**sod-1 Superoxide dismutase [Cu-Zn], Neurospora crassa**

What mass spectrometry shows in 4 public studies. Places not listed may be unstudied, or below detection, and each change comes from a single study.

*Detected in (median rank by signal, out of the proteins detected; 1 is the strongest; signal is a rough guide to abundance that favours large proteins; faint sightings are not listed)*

  cultured cells  no. 370 of 3200 (2 studies, 300 to 440)
  conidia  no. 890 of 3600 (1 study)
  mycelium  no. 1000 of 3600 (1 study)

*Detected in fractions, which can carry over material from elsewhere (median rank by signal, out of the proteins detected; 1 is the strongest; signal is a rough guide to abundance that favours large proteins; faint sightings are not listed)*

  cultured cells, secretome  no. 4 of 30 (1 study)